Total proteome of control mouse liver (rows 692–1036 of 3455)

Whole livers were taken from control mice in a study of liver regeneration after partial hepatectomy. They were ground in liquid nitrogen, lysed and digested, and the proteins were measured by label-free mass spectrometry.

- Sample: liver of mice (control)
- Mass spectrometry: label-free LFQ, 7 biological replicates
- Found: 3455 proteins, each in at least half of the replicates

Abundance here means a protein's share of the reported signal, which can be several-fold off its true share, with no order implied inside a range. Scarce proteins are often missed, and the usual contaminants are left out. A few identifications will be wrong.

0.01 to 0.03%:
- A1cf
- Acaca
- Acad8
- Acadsb
- Acbd5
- Acot13
- Actn1
- Actr2
- Acy3
- Ada
- Adhfe1
- Aimp1
- Akr1c12
- Akr1c19
- Aldh16a1
- Anp32b
- Anxa2
- Anxa7
- Ap2m1
- Aprt
- Arpc1b
- As3mt
- Atad3a
- Atic
- Atl3
- Atp11c
- Atp1b1
- Bckdhb
- Bsg
- Calm3/Calm2/Calm1/…
- Calu
- Caprin1
- Capzb
- Cbr4
- Cdc42
- Ces1c
- Ces2c
- Ces2e
- Cfl2
- Chchd3
- Clic4
- Cltb
- Clu
- Cluh
- Clybl
- Cnbp
- Cndp2
- Cnpy2
- Coasy
- Copb2
- Copg1
- Coq8a
- Coq9
- Coro1b
- Cp
- Cpne3
- Crip2
- Crot
- Cstb
- Ctnnb1
- Ctnnd1
- Cyp2a5
- Cyp2c23
- Cyp2c54
- Cyp2d22
- Cyp4f14
- Cyp7b1
- Dcxr
- Ddb1
- Ddi2
- Ddx1
- Ddx39b
- Ddx5
- Decr2
- Dhx9
- Dnm1l
- Dpp4
- Ebp
- Echdc3
- Eea1
- Eef1b
- Eif1
- Eif3b
- Eif3c
- Eif3d
- Eif3i
- Eif3j1/Eif3j2
- Eif3l
- Eppk1
- Ethe1
- Faah
- Farsa
- Fggy
- Fkbp2
- Fkbp3
- Fth1
- G3bp1
- Gamt
- Gchfr
- Gckr
- Gclm
- Gcn1
- Gk
- Glod4
- Gnb1
- Gphn
- Gspt1
- Gsr
- Gss
- Gsta4
- Gstm3
- Gys2
- H1-4
- H2-D1
- Hao1
- Hdgf
- Hdhd3
- Hmgcs1
- Hnrnpab
- Hnrnph2
- Hsd17b8
- Hsd3b3
- Hsdl2
- Hsph1
- Iah1
- Iars1
- Ide
- Idh3a
- Idh3b
- Idi1
- Igha
- Itih4
- Kars1
- Khsrp
- Kif13b
- Kpnb1
- Kyat1
- Lima1
- Lman2
- Lpp
- Man2a1
- Mars1
- Matr3
- Mavs
- Mecr
- Mia2
- Mogs
- Mrpl12
- Msn
- Mt1
- Mt2
- Mydgf
- Myl3
- Myl6
- Myo1b
- Naca
- Nadk2
- Nampt
- Nars1
- Nat8f2
- Naxe
- Ndufa10
- Ndufa12
- Ndufa13
- Ndufa5
- Ndufa6
- Ndufa7
- Ndufab1
- Ndufb10
- Ndufb4
- Ndufc2
- Ndufs2
- Ndufs3
- Ndufs5
- Ndufs6
- Ndufs8
- Ndufv2
- Nme1
- Nono
- Nqo2
- Nsdhl
- Nsfl1c
- Nucb1
- Ola1
- Opa1
- Pcbp2
- Pdlim1
- Pdlim5
- Pdxk
- Pdzk1
- Pgd
- Pgls
- Picalm
- Pkm
- Plec
- Plpbp
- Pm20d1
- Ppa2
- Ppid
- Psma3
- Psma4
- Psma5
- Psmb1
- Psmb2
- Psmb3
- Psmb4
- Psmb6
- Psmb7
- Psmc2
- Psmd1
- Psmd13
- Psmd3
- Psmd4
- Psmd6
- Psmd7
- Psme2
- Pter
- Ptges3
- Ptma
- Ptms
- Pura
- Pxmp2
- Pycr3
- Qars1
- Rab14
- Rab1a
- Rab7a
- Rac1/Rac3
- Rad23b
- Rars1
- Reep6
- Rpl30
- Rpl34
- Rpl39
- Rps24
- Rps26
- Rps29
- Sacm1l
- Scly
- Scrn2
- Sdhc
- Sec13
- Sec22b
- Sec24d
- Serpina1e
- Sfpq
- Shpk
- Slc25a22
- Slc38a3
- Slco1b2
- Snx2
- Sptbn2
- Srp68
- Srp72
- Srsf3
- St13
- Stat3
- Steap4
- Stt3a
- Syncrip
- Tagln2
- Tardbp
- Tmed10
- Tmem214
- Tomm70
- Tpmt
- Tpp2
- Tuba1b
- Tuba4a
- Tubb2a/Tubb2b
- Tubb5
- Txnl1
- Txnrd2
- Ube2l3
- Ube2n
- Ugt1a6
- Ugt1a9
- Uqcrq
- Urad
- Usp5
- Vapa
- Vapb
- Vdac2
- Vdac3
- Vps26b
- Vps35
- Xylb
- Ywhah
- Ywhaq

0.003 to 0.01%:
- Abcc2
- Abce1
- Ak4
- Amt
- Anxa4
- Ap2b1
- Apoa2
- B2m
- C1qbp
- Capza2
- Ccdc47
- Cisd3
- Clta
- Cobll1
- Cox5b
- Ctsa
- Cyp2c37
- Dpp3
- Ehd1
- Eif2s1
- Eif2s2
- Eif3h
- FAM120A
- Farsb
- Fau
- Fmo3
- G3bp2
- Gcc1
- Gpx4
- Hars1
- Hrg
- Iars2
- Igkv8-30
- Lactb
- Lamp2
- Lars1
- Lhpp
- Mia3
- Mtatp8
- Mtdh
- Mtpn
- Orm1
- Plin3
- Ppp1ca
- Rab1b
- Sars1
- Scd1/Scd3/Scd2/…
- Sec24a
- Septin7
- Septin9
- Slc25a11
- Srsf1
- Surf4
- Tmem205
- Ube2v1
- Yars1